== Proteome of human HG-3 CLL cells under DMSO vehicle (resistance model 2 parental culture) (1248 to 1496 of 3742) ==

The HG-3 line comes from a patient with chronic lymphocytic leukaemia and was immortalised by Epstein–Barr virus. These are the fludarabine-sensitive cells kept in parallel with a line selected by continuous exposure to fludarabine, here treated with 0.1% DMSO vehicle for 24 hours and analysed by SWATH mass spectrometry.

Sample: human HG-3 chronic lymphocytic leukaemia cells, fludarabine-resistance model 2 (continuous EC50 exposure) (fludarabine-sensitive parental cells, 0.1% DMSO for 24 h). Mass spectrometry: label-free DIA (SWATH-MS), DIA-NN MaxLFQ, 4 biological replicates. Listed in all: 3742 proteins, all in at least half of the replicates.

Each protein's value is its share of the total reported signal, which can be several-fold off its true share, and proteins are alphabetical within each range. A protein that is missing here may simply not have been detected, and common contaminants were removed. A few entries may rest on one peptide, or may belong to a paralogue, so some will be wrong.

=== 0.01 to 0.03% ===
Symbol	Protein id	Name
ACAA1	P09110	3-ketoacyl-CoA thiolase, peroxisomal
ACOT13	Q9NPJ3	Acyl-coenzyme A thioesterase 13
ACSL3	O95573	Fatty acid CoA ligase Acsl3
ACTL6A	O96019	Actin-like protein 6A
AGL	P35573	Glycogen debranching enzyme
AK3	Q9UIJ7	GTP:AMP phosphotransferase AK3, mitochondrial
ANXA2	P07355	Annexin A2
AP2B1	P63010	AP-2 complex subunit beta
APEX1	P27695	DNA repair nuclease/redox regulator APEX1
APOBEC3C	Q9NRW3	DNA dC->dU-editing enzyme APOBEC-3C
ARL1	P40616	ADP-ribosylation factor-like protein 1
ATG3	Q9NT62	Ubiquitin-like-conjugating enzyme ATG3
ATP5PF	P18859	ATP synthase peripheral stalk subunit F6, mitochondrial
BAG6	P46379	Large proline-rich protein BAG6
BCAT2	O15382	Branched-chain-amino-acid aminotransferase, mitochondrial
BCKDHA	P12694	2-oxoisovalerate dehydrogenase subunit alpha, mitochondrial
BLVRB	P30043	Flavin reductase (NADPH)
BTK	Q06187	Tyrosine-protein kinase BTK
BUD23	O43709	18S rRNA (guanine-N(7))-methyltransferase
BYSL	Q13895	Bystin
CAMK2D	Q13557	Calcium/calmodulin-dependent protein kinase type II subunit delta
CAPG	P40121	Macrophage-capping protein
CAPNS1	P04632	Calpain small subunit 1
CARHSP1	Q9Y2V2	Calcium-regulated heat-stable protein 1
CARM1	Q86X55	Histone-arginine methyltransferase CARM1
CBR1	P16152	Carbonyl reductase [NADPH] 1
CD19	P15391	B-lymphocyte antigen CD19
CD2AP	Q9Y5K6	CD2-associated protein
CD40	P25942	Tumor necrosis factor receptor superfamily member 5
CD47	Q08722	Leukocyte surface antigen CD47
CD99	P14209	CD99 antigen
CDK2	P24941	Cyclin-dependent kinase 2
CHRAC1	Q9NRG0	Chromatin accessibility complex protein 1
CIAPIN1	Q6FI81	Anamorsin
CLIC4	Q9Y696	Chloride intracellular channel protein 4
CNOT1	A5YKK6	CCR4-NOT transcription complex subunit 1
CPSF1	Q10570	Cleavage and polyadenylation specificity factor subunit 1
CPSF7	Q8N684	Cleavage and polyadenylation specificity factor subunit 7
CRYBG1	Q9Y4K1	Beta/gamma crystallin domain-containing protein 1
CTPS2	Q9NRF8	CTP synthase 2
CTSD	P07339	Cathepsin D
CUL1	Q13616	Cullin-1
CUL2	Q13617	Cullin-2
CXorf38	Q8TB03	Uncharacterized protein CXorf38
CYFIP2	Q96F07	Cytoplasmic FMR1-interacting protein 2
CYRIB	Q9NUQ9	CYFIP-related Rac1 interactor B
DAP3	P51398	Small ribosomal subunit protein mS29
DBR1	Q9UK59	Lariat debranching enzyme
DCTN1	Q14203	Dynactin subunit 1
DCTPP1	Q9H773	dCTP pyrophosphatase 1
DDX39A	O00148	ATP-dependent RNA helicase DDX39A
DDX56	Q9NY93	Probable ATP-dependent RNA helicase DDX56
DEF6	Q9H4E7	Differentially expressed in FDCP 6 homolog
DFFA	O00273	DNA fragmentation factor subunit alpha
DHRS7	Q9Y394	Dehydrogenase/reductase SDR family member 7
DNAJA1	P31689	DnaJ homolog subfamily A member 1
DNAJA2	O60884	DnaJ homolog subfamily A member 2
DNAJC9	Q8WXX5	DnaJ homolog subfamily C member 9
DNM2	P50570	Dynamin-2
ECI1	P42126	Enoyl-CoA delta isomerase 1, mitochondrial
ECPAS	Q5VYK3	Proteasome adapter and scaffold protein ECM29
EEF1E1	O43324	Eukaryotic translation elongation factor 1 epsilon-1
EHD1	Q9H4M9	EH domain-containing protein 1
EIF2AK2	P19525	Interferon-induced, double-stranded RNA-activated protein kinase
EIF2B1	Q14232	Translation initiation factor eIF2B subunit alpha
EIF2B4	Q9UI10	Translation initiation factor eIF2B subunit delta
EIF2D	P41214	Eukaryotic translation initiation factor 2D
ELMO1	Q92556	Engulfment and cell motility protein 1
EML2	O95834	Echinoderm microtubule-associated protein-like 2
ETHE1	O95571	Persulfide dioxygenase ETHE1, mitochondrial
ETV6	P41212	Transcription factor ETV6
EXOSC2	Q13868	Exosome complex component RRP4
FAM120A	Q9NZB2	Constitutive coactivator of PPAR-gamma-like protein 1
FARSA	Q9Y285	Phenylalanine--tRNA ligase alpha subunit
FLII	Q13045	Protein flightless-1 homolog
FXR1	P51114	RNA-binding protein FXR1
GABPA	Q06546	GA-binding protein alpha chain
GAK	O14976	Cyclin-G-associated kinase
GATAD2B	Q8WXI9	Transcriptional repressor p66-beta
GBE1	Q04446	1,4-alpha-glucan-branching enzyme
GCDH	Q92947	Glutaryl-CoA dehydrogenase, mitochondrial
GGCT	O75223	Gamma-glutamylcyclotransferase
GIGYF2	Q6Y7W6	GRB10-interacting GYF protein 2
GMPPB	Q9Y5P6	Mannose-1-phosphate guanylyltransferase catalytic subunit beta
GNB1	P62873	Guanine nucleotide-binding protein G(I)/G(S)/G(T) subunit beta-1
GRSF1	Q12849	G-rich sequence factor 1
GRWD1	Q9BQ67	Glutamate-rich WD repeat-containing protein 1
GTPBP4	Q9BZE4	GTP-binding protein 4
GYG1	P46976	Glycogenin-1
H1-5	P16401	Histone H1.5
HINT1	P49773	Adenosine 5'-monophosphoramidase HINT1
HMOX2	P30519	Heme oxygenase 2
HNRNPH2	P55795	Heterogeneous nuclear ribonucleoprotein H2
HVCN1	Q96D96	Voltage-gated hydrogen channel 1
IARS2	Q9NSE4	Isoleucine--tRNA ligase, mitochondrial
IDE	P14735	Insulin-degrading enzyme
IK	Q13123	Protein Red
IL16	Q14005	Pro-interleukin-16
IL4I1	Q96RQ9	L-amino-acid oxidase
ILKAP	Q9H0C8	Integrin-linked kinase-associated serine/threonine phosphatase 2C
IPO9	Q96P70	Importin-9
IST1	P53990	IST1 homolog
ITPA	Q9BY32	Inosine triphosphate pyrophosphatase
KIF2A	O00139	Kinesin-like protein KIF2A
KIF5B	P33176	Kinesin-1 heavy chain
KPNA6	O60684	Importin subunit alpha-7
KYAT3	Q6YP21	Kynurenine--oxoglutarate transaminase 3
LAMTOR1	Q6IAA8	Ragulator complex protein LAMTOR1
LAMTOR4	Q0VGL1	Ragulator complex protein LAMTOR4
LAS1L	Q9Y4W2	Ribosomal biogenesis protein LAS1L
LGMN	Q99538	Legumain
LIG1	P18858	DNA ligase 1
LRBA	P50851	Lipopolysaccharide-responsive and beige-like anchor protein
LUC7L2	Q9Y383	Putative RNA-binding protein Luc7-like 2
LYPLAL1	Q5VWZ2	Lysophospholipase-like protein 1
MCCC1	Q96RQ3	Methylcrotonoyl-CoA carboxylase subunit alpha, mitochondrial
MCCC2	Q9HCC0	Methylcrotonoyl-CoA carboxylase beta chain, mitochondrial
MMRN1	Q13201	Multimerin-1
MOGS	Q13724	Mannosyl-oligosaccharide glucosidase
MPDU1	O75352	Mannose-P-dolichol utilization defect 1 protein
MRPL19	P49406	Large ribosomal subunit protein bL19m
MRPL2	Q5T653	Large ribosomal subunit protein uL2m
MRPL46	Q9H2W6	Large ribosomal subunit protein mL46
MRPL50	Q8N5N7	Large ribosomal subunit protein mL50
MRPL54	Q6P161	Large ribosomal subunit protein mL54
MRPL9	Q9BYD2	Large ribosomal subunit protein bL9m
MRPS16	Q9Y3D3	Small ribosomal subunit protein bS16m
MRPS27	Q92552	Small ribosomal subunit protein mS27
MTHFD2	P13995	Bifunctional methylenetetrahydrofolate dehydrogenase/cyclohydrolase, mitochondrial
MYDGF	Q969H8	Myeloid-derived growth factor
MYH10	P35580	Myosin-10
MYO1E	Q12965	Unconventional myosin-Ie
NAE1	Q13564	NEDD8-activating enzyme E1 regulatory subunit
NAGK	Q9UJ70	N-acetyl-D-glucosamine kinase
NANS	Q9NR45	N-acetylneuraminate-9-phosphate synthase
NCF4	Q15080	Neutrophil cytosol factor 4
NCKAP1L	P55160	Nck-associated protein 1-like
NCLN	Q969V3	BOS complex subunit NCLN
NCSTN	Q92542	Nicastrin
NDUFS2	O75306	NADH dehydrogenase [ubiquinone] iron-sulfur protein 2, mitochondrial
NFKB2	Q00653	Nuclear factor NF-kappa-B p100 subunit
NFYC	Q13952	Nuclear transcription factor Y subunit gamma
NIT2	Q9NQR4	Omega-amidase NIT2
NOB1	Q9ULX3	RNA-binding protein NOB1
NOP10	Q9NPE3	H/ACA ribonucleoprotein complex subunit 3
NPC2	P61916	NPC intracellular cholesterol transporter 2
NPM3	O75607	Nucleoplasmin-3
NUP107	P57740	Nuclear pore complex protein Nup107
NUP133	Q8WUM0	Nuclear pore complex protein Nup133
NUP160	Q12769	Nuclear pore complex protein Nup160
NUP188	Q5SRE5	Nucleoporin NUP188
NUP43	Q8NFH3	Nucleoporin Nup43
OAS2	P29728	2'-5'-oligoadenylate synthase 2
OPA1	O60313	Dynamin-like GTPase OPA1, mitochondrial
OSTF1	Q92882	Osteoclast-stimulating factor 1
PAK2	Q13177	Serine/threonine-protein kinase PAK 2
PALM2AKAP2	Q9Y2D5	PALM2-AKAP2 fusion protein
PAPSS1	O43252	Bifunctional 3'-phosphoadenosine 5'-phosphosulfate synthase 1
PDCD6	O75340	Programmed cell death protein 6
PDXP	Q96GD0	Chronophin
PEX3	P56589	Peroxisomal biogenesis factor 3
PGP	A6NDG6	Glycerol-3-phosphate phosphatase
PGRMC2	O15173	Membrane-associated progesterone receptor component 2
PITPNB	P48739	Phosphatidylinositol transfer protein beta isoform
PLIN3	O60664	Perilipin-3
PLS3	P13797	Plastin-3
PPA2	Q9H2U2	Inorganic pyrophosphatase 2, mitochondrial
PPID	Q08752	Peptidyl-prolyl cis-trans isomerase D
PPIE	Q9UNP9	Peptidyl-prolyl cis-trans isomerase E
PPP1R14B	Q96C90	Protein phosphatase 1 regulatory subunit 14B
PPP2R2A	P63151	Serine/threonine-protein phosphatase 2A 55 kDa regulatory subunit B alpha isoform
PPP3CA	Q08209	Protein phosphatase 3 catalytic subunit alpha
PPP5C	P53041	Serine/threonine-protein phosphatase 5
PPP6C	O00743	Serine/threonine-protein phosphatase 6 catalytic subunit
PRKACA	P17612	cAMP-dependent protein kinase catalytic subunit alpha
PRKCB	P05771	Protein kinase C beta type
PRPF38A	Q8NAV1	Pre-mRNA-splicing factor 38A
PRPF40A	O75400	Pre-mRNA-processing factor 40 homolog A
PRPS2	P11908	Ribose-phosphate pyrophosphokinase 2
PSMB5	P28074	Proteasome subunit beta type-5
PTCD3	Q96EY7	Small ribosomal subunit protein mS39
PTPN11	Q06124	Tyrosine-protein phosphatase non-receptor type 11
PTPN2	P17706	Tyrosine-protein phosphatase non-receptor type 2
PUS1	Q9Y606	Pseudouridylate synthase 1 homolog
PYGB	P11216	Glycogen phosphorylase, brain form
QKI	Q96PU8	KH domain-containing RNA-binding protein QKI
RAB1B	Q9H0U4	Ras-related protein Rab-1B
RAB6A	P20340	Ras-related protein Rab-6A
RABGGTA	Q92696	Geranylgeranyl transferase type-2 subunit alpha
RABIF	P47224	Guanine nucleotide exchange factor MSS4
RAE1	P78406	mRNA export factor RAE1
RAVER1	Q8IY67	Ribonucleoprotein PTB-binding 1
RBM12B	Q8IXT5	RNA-binding protein 12B
RBM26	Q5T8P6	RNA-binding protein 26
RBM8A	Q9Y5S9	RNA-binding protein 8A
REPS1	Q96D71	RalBP1-associated Eps domain-containing protein 1
RFTN1	Q14699	Raftlin
RGS10	O43665	Regulator of G-protein signaling 10
RMDN1	Q96DB5	Regulator of microtubule dynamics protein 1
RNASET2	O00584	Ribonuclease T2
RNF181	Q9P0P0	E3 ubiquitin-protein ligase RNF181
RPL36AL	Q969Q0	Ribosomal protein eL42-like
RPS12	P25398	Small ribosomal subunit protein eS12
RPS15	P62841	Small ribosomal subunit protein uS19
RRP9	O43818	U3 small nucleolar RNA-interacting protein 2
SART1	O43290	U4/U6.U5 tri-snRNP-associated protein 1
SCRN1	Q12765	Secernin-1
SEC22B	O75396	Vesicle-trafficking protein SEC22b
SERPINB10	P48595	Serpin B10
SGTA	O43765	Small glutamine-rich tetratricopeptide repeat-containing protein alpha
SHPK	Q9UHJ6	Sedoheptulokinase
SLC1A4	P43007	Neutral amino acid transporter A
SLC25A10	Q9UBX3	Mitochondrial dicarboxylate carrier
SLC37A4	O43826	Glucose-6-phosphate exchanger SLC37A4
SLTM	Q9NWH9	SAFB-like transcription modulator
SMAP1	Q8IYB5	Stromal membrane-associated protein 1
SRP54	P61011	Signal recognition particle subunit SRP54
SRPRB	Q9Y5M8	Signal recognition particle receptor subunit beta
SRSF11	Q05519	Serine/arginine-rich splicing factor 11
SSR4	P51571	Translocon-associated protein subunit delta
STAU1	O95793	Double-stranded RNA-binding protein Staufen homolog 1
STK10	O94804	Serine/threonine-protein kinase 10
STK4	Q13043	Serine/threonine-protein kinase 4
SUMF2	Q8NBJ7	Inactive C-alpha-formylglycine-generating enzyme 2
SWAP70	Q9UH65	Switch-associated protein 70
TAP1	Q03518	Antigen peptide transporter 1
TAPBP	O15533	Tapasin
TARS2	Q9BW92	Threonine--tRNA ligase, mitochondrial
TIAL1	Q01085	Nucleolysin TIAR
TM9SF3	Q9HD45	Transmembrane 9 superfamily member 3
TMCO1	Q9UM00	Calcium load-activated calcium channel
TNFAIP8	O95379	Tumor necrosis factor alpha-induced protein 8
TOLLIP	Q9H0E2	Toll-interacting protein
TRAF1	Q13077	TNF receptor-associated factor 1
TSR1	Q2NL82	Pre-rRNA-processing protein TSR1 homolog
TSTD1	Q8NFU3	Thiosulfate:glutathione sulfurtransferase
TXNRD1	Q16881	Thioredoxin reductase 1, cytoplasmic
UBA5	Q9GZZ9	Ubiquitin-like modifier-activating enzyme 5
UBE3A	Q05086	Ubiquitin-protein ligase E3A
UBL4A	P11441	Ubiquitin-like protein 4A
UCHL3	P15374	Ubiquitin carboxyl-terminal hydrolase isozyme L3
UNC45A	Q9H3U1	Protein unc-45 homolog A
USP3	Q9Y6I4	Ubiquitin carboxyl-terminal hydrolase 3
VAMP7	P51809	Vesicle-associated membrane protein 7
WDR36	Q8NI36	WD repeat-containing protein 36
XPO7	Q9UIA9	Exportin-7
XPOT	O43592	Exportin-T
ZC3H15	Q8WU90	Zinc finger CCCH domain-containing protein 15
ZMPSTE24	O75844	CAAX prenyl protease 1 homolog